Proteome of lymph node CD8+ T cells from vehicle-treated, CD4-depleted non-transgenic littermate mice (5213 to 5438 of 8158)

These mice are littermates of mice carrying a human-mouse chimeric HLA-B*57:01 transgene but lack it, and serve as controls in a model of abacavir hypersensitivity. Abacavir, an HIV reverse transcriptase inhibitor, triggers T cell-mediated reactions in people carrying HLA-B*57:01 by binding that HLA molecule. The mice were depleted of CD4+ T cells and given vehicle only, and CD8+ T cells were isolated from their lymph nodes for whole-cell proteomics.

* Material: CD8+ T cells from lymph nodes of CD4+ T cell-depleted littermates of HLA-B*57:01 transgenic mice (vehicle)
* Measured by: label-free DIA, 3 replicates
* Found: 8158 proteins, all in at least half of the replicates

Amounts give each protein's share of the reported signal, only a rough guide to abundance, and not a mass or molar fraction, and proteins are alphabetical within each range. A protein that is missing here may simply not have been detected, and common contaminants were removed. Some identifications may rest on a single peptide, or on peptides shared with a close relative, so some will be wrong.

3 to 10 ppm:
Abcd4 (Lysosomal cobalamin transporter ABCD4); Acad11 (Acyl-CoA dehydrogenase family member 11); Acd (Adrenocortical dysplasia protein); Actr6 (Actin-related protein 6); Adam17 (Disintegrin and metalloproteinase domain-containing protein 17); Adissp (Adipose-secreted signaling protein); Adnp2 (Activity-dependent neuroprotector homeobox protein 2); Aff1 (AF4/FMR2 family member 1); Akip1 (A-kinase-interacting protein 1); Aldoc (Fructose-bisphosphate aldolase C); Amdhd2 (N-acetylglucosamine-6-phosphate deacetylase); Ankrd11 (Ankyrin repeat domain-containing protein 11); Ano10 (Anoctamin-10); Antxr2 (Anthrax toxin receptor 2); Appl2 (DCC-interacting protein 13-beta); Arfip2 (Arfaptin-2).
Arih2 (E3 ubiquitin-protein ligase ARIH2); Atg2b (Autophagy-related protein 2 homolog B); Atp2c1 (Calcium-transporting ATPase type 2C member 1); Atp6v1f (V-type proton ATPase subunit F); Atp8a1 (Phospholipid-transporting ATPase IA); Atxn2 (Ataxin-2); B3galt4 (Beta-1,3-galactosyltransferase 4); Bach2 (Transcription regulator protein BACH2); Bcdin3d (RNA 5'-monophosphate methyltransferase); Bcr (Breakpoint cluster region protein); C2cd3 (C2 domain-containing protein 3); Calcrl (Calcitonin gene-related peptide type 1 receptor); Camkk1 (Calcium/calmodulin-dependent protein kinase kinase 1); Camsap1 (Calmodulin-regulated spectrin-associated protein 1); Cavin1 (Caveolae-associated protein 1); Ccdc117 (Coiled-coil domain-containing protein 117).
Ccdc88c (Protein Daple); Ccnl2 (Cyclin-L2); Cd1d1 (Antigen-presenting glycoprotein CD1d1); Cdan1 (Codanin-1); Cdc37l1 (Hsp90 co-chaperone Cdc37-like 1); Cep162 (Centrosomal protein of 162 kDa); Cep55 (Centrosomal protein of 55 kDa); Cep85 (Centrosomal protein of 85 kDa); Cflar (CASP8 and FADD-like apoptosis regulator); Chfr (E3 ubiquitin-protein ligase CHFR); Chid1 (Chitinase domain-containing protein 1); Cmc2 (COX assembly mitochondrial protein 2 homolog); Commd1 (COMM domain-containing protein 1); Commd9 (COMM domain-containing protein 9); Coq5 (2-methoxy-6-polyprenyl-1,4-benzoquinol methylase, mitochondrial); Dapp1 (Dual adapter for phosphotyrosine and 3-phosphotyrosine and 3-phosphoinositide).
Dcxr (L-xylulose reductase); Ddx11 (ATP-dependent DNA helicase DDX11); Ddx49 (Probable ATP-dependent RNA helicase DDX49); Deaf1 (Deformed epidermal autoregulatory factor 1 homolog); Dennd1a (DENN domain-containing protein 1A); Dgat1 (Diacylglycerol O-acyltransferase 1); Dgcr6 (Protein DGCR6); Dgkd (Diacylglycerol kinase delta); Dgke (Diacylglycerol kinase epsilon); Egr4 (Early growth response protein 4); Epg5 (Ectopic P granules protein 5 homolog); Epn1 (Epsin-1); Eps8l1 (Epidermal growth factor receptor kinase substrate 8-like protein 1); Erlec1 (Endoplasmic reticulum lectin 1); Eurl (Protein EURL homolog); Exd2 (Exonuclease 3'-5' domain-containing protein 2).
Ezh2 (Histone-lysine N-methyltransferase EZH2); Focad (Focadhesin); Foxn3 (Forkhead box protein N3); Ftsj1 (tRNA (cytidine(32)/guanosine(34)-2'-O)-methyltransferase); Fundc1 (FUN14 domain-containing protein 1); Galnt6 (Polypeptide N-acetylgalactosaminyltransferase 6); Gdap2 (Ganglioside-induced differentiation-associated protein 2); Ggnbp2 (Gametogenetin-binding protein 2); Ghdc (GH3 domain-containing protein); Glis1 (Zinc finger protein GLIS1); Gnpda2 (Glucosamine-6-phosphate deaminase 2); Golm1 (Golgi membrane protein 1); Gpam (Glycerol-3-phosphate acyltransferase 1, mitochondrial); Gse1 (Genetic suppressor element 1); Gtf2e2 (General transcription factor IIE subunit 2); Gtpbp3 (5-taurinomethyluridine-[tRNA] synthase subunit GTPB3, mitochondrial).
Gtpbp6 (Putative GTP-binding protein 6); Hacl1 (2-hydroxyacyl-CoA lyase 1); Haus4 (HAUS augmin-like complex subunit 4); Hdac6 (Protein deacetylase HDAC6); Hdac8 (Histone deacetylase 8); Hells (Lymphocyte-specific helicase); Hinfp (Histone H4 transcription factor); Hpx (Hemopexin); Hspa13 (Heat shock 70 kDa protein 13); Icam1 (Intercellular adhesion molecule 1); Ifi204 (Interferon-activable protein 204); Ift22 (Intraflagellar transport protein 22 homolog); Il17ra (Interleukin-17 receptor A); Ilrun (Protein ILRUN); Ipo13 (Importin-13); Kdm4a (Lysine-specific demethylase 4A).
Kdm4b (Lysine-specific demethylase 4B); Kiaa2013 (Uncharacterized protein KIAA2013); Klc3 (Kinesin light chain 3); Kpna3 (Importin subunit alpha-4); Lfng (Beta-1,3-N-acetylglucosaminyltransferase lunatic fringe); Lrrc20 (Leucine-rich repeat-containing protein 20); Lsm12 (Protein LSM12); Lss (Lanosterol synthase); Lyz2 (Lysozyme C-2); Man1a2 (Mannosyl-oligosaccharide 1,2-alpha-mannosidase IB); Map3k11 (Mitogen-activated protein kinase kinase kinase 11); Map3k2 (Mitogen-activated protein kinase kinase kinase 2); Mapda (N6-Methyl-AMP deaminase); Mapk8ip3 (C-Jun-amino-terminal kinase-interacting protein 3); Mblac2 (Acyl-coenzyme A thioesterase MBLAC2); Med19 (Mediator of RNA polymerase II transcription subunit 19).
Med7 (Mediator of RNA polymerase II transcription subunit 7); Mfge8 (Lactadherin); Mfsd1 (Lysosomal dipeptide transporter MFSD1); Micall1 (MICAL-like protein 1); Mief1 (Mitochondrial dynamics protein MID51); Mob3c (MOB kinase activator 3C); Mpc1 (Mitochondrial pyruvate carrier 1); Mrpl18 (Large ribosomal subunit protein uL18m); Mrpl51 (Large ribosomal subunit protein mL51); Mrpl55 (Large ribosomal subunit protein mL55); Msl2 (E3 ubiquitin-protein ligase MSL2); Msl3 (MSL complex subunit 3); Msrb2 (Methionine-R-sulfoxide reductase B2, mitochondrial); Mtor (Serine/threonine-protein kinase mTOR); Mvk (Mevalonate kinase); Mysm1 (Deubiquitinase MYSM1).
Mzb1 (Marginal zone B- and B1-cell-specific protein); Naa20 (N-alpha-acetyltransferase 20); Nabp2 (SOSS complex subunit B1); Ncapd2 (Condensin complex subunit 1); Nckap5l (Nck-associated protein 5-like); Ncoa1 (Nuclear receptor coactivator 1); Nde1 (Nuclear distribution protein nudE homolog 1); Ndrg2 (Protein NDRG2); Nek1 (Serine/threonine-protein kinase Nek1); Nfx1 (Transcriptional repressor NF-X1); Ngrn (Neugrin); Pak1 (Serine/threonine-protein kinase PAK 1); Papolg (Poly(A) polymerase gamma); Parp12 (Protein mono-ADP-ribosyltransferase PARP12); Paxip1 (PAX-interacting protein 1); Pcgf2 (Polycomb group RING finger protein 2).
Peak1 (Inactive tyrosine-protein kinase PEAK1); Pelo (Protein pelota homolog); Pex6 (Peroxisomal ATPase PEX6); Pfkm (ATP-dependent 6-phosphofructokinase, muscle type); Pigo (GPI ethanolamine phosphate transferase 3, catalytic subunit); Plekha7 (Pleckstrin homology domain-containing family A member 7); Plod3 (Multifunctional procollagen lysine hydroxylase and glycosyltransferase LH3); Polm (DNA-directed DNA/RNA polymerase mu); Pomp (Proteasome maturation protein); Ppfia2 (Liprin-alpha-2); Ppm1k (Protein phosphatase Mn(2+)-dependent 1K); Ppp4r1 (Serine/threonine-protein phosphatase 4 regulatory subunit 1); Prkci (Protein kinase C iota type); Prr3 (Proline-rich protein 3); Ptpn9 (Tyrosine-protein phosphatase non-receptor type 9); R3hcc1l (Coiled-coil domain-containing protein R3HCC1L).
Rab3ip (Rab-3A-interacting protein); Rbl1 (Retinoblastoma-like protein 1); Rbsn (Rabenosyn-5); Rchy1 (RING finger and CHY zinc finger domain-containing protein 1); Rfxank (DNA-binding protein RFXANK); Riok2 (Serine/threonine-protein kinase RIO2); Rnf115 (E3 ubiquitin-protein ligase RNF115); Rpl34 (Large ribosomal subunit protein eL34); Rpl39 (Large ribosomal subunit protein eL39); Rps6kb2 (Ribosomal protein S6 kinase beta-2); Rrp8 (Ribosomal RNA-processing protein 8); S1pr4 (Sphingosine 1-phosphate receptor 4); Sardh (Sarcosine dehydrogenase, mitochondrial); Selenok (Selenoprotein K); Selenos (Selenoprotein S); Setdb2 (Histone-lysine N-methyltransferase SETDB2).
Slc25a19 (Mitochondrial thiamine pyrophosphate carrier); Slc25a29 (Mitochondrial basic amino acids transporter); Slc30a5 (Proton-coupled zinc antiporter SLC30A5); Slc30a6 (Zinc transporter 6); Slc33a1 (Acetyl-coenzyme A transporter 1); Slc7a5 (Large neutral amino acids transporter small subunit 1); Slc9a1 (Sodium/hydrogen exchanger 1); Smg5 (Nonsense-mediated mRNA decay factor SMG5); Snrk (SNF-related serine/threonine-protein kinase); Sppl2a (Signal peptide peptidase-like 2A); Stambp (STAM-binding protein); Stx12 (Syntaxin-12); Taf7 (Transcription initiation factor TFIID subunit 7); Tbc1d10b (TBC1 domain family member 10B); Tbc1d22a (TBC1 domain family member 22A); Tec (Tyrosine-protein kinase Tec).
Tfcp2 (Alpha-globin transcription factor CP2); Thada (tRNA (32-2'-O)-methyltransferase regulator THADA); Tma7 (Translation machinery-associated protein 7); Tmc6 (Transmembrane channel-like protein 6); Tmem126a (Transmembrane protein 126A); Tmem131 (Transmembrane protein 131); Tmem39b (Transmembrane protein 39B); Tnfsf14 (Tumor necrosis factor ligand superfamily member 14); Topbp1 (DNA topoisomerase 2-binding protein 1); Traf7 (E3 ubiquitin-protein ligase TRAF7); Trappc2 (Trafficking protein particle complex subunit 2); Trnau1ap (tRNA selenocysteine 1-associated protein 1); Tsen54 (tRNA-splicing endonuclease subunit Sen54); Ube2j2 (Ubiquitin-conjugating enzyme E2 J2); Ubl3 (Ubiquitin-like protein 3); Uros (Uroporphyrinogen-III synthase).
Vcan (Versican core protein); Vps50 (Syndetin); Vwa3a (von Willebrand factor A domain-containing protein 3A); Wdr47 (WD repeat-containing protein 47); Wdr59 (GATOR2 complex protein WDR59); Xrcc4 (DNA repair protein XRCC4); Ybx3 (Y-box-binding protein 3); Yif1a (Protein YIF1A); Yipf3 (Protein YIPF3); Zbtb9 (Zinc finger and BTB domain-containing protein 9); Zdhhc18 (Palmitoyltransferase ZDHHC18); Zfyve1 (Zinc finger FYVE domain-containing protein 1); Zmiz2 (Zinc finger MIZ domain-containing protein 2); Znf263 (Zinc finger protein 263); Znf326 (DBIRD complex subunit ZNF326); Znf8 (Zinc finger protein 8).
Zng1 (Zinc-regulated GTPase metalloprotein activator 1); Znrd2 (Protein ZNRD2).